## Long-chain acyl-CoA thioesterase FadM (fadM), Escherichia coli

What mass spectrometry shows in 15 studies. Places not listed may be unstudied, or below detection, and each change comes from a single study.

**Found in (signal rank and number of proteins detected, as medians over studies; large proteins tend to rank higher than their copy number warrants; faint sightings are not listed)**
* cultured cells (Escherichia coli with Piromyces finnis) — #730 of 1600 (1 study)
* cultured cells — #1100 of 2100 (9 studies, middle half 880 to 1200)
* biofilm — #1600 of 2400 (1 study)
* cultured cells (Escherichia coli with Escherichia phage hildybeyeler) — #1600 of 2400 (1 study)

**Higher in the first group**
* PDMS 1:80 vs PDMS 1:5 surface [Escherichia coli K-12 cells adhered for 3 h to polydimethylsiloxane (PDMS) surfaces]: 1.7-fold (n=4)
* hfq deletion vs wild type [Escherichia coli K-12 MG1655 cells grown in Gutnick minimal medium and nitrogen-starved for 24 h]: 4.3-fold (n=3)
* evolved K4Me1 vs K4e parental strain, during mevalonate production [engineered formatotrophic Escherichia coli K4 strains carrying the mevalonate pathway plasmid]: 1.8-fold (n=4)
* tsp deletion vs wild type [Escherichia coli K-12 MG1655 cells in late stationary phase LB culture]: 1.6-fold (n=3)

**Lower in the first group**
* TMN vs water control [biofilms of Escherichia coli strain Ec775]: 1.7-fold (n=4)
* tolC ybjP double deletion vs wild type, stationary phase [Escherichia coli BW25113 cells grown in Mueller Hinton broth, stationary phase]: 1.6-fold (n=3)

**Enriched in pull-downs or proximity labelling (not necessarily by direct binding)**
* Resc4 pull-down vs column without bait [soluble lysate of Escherichia coli on Ni-NTA columns]: 5.6-fold (n=2)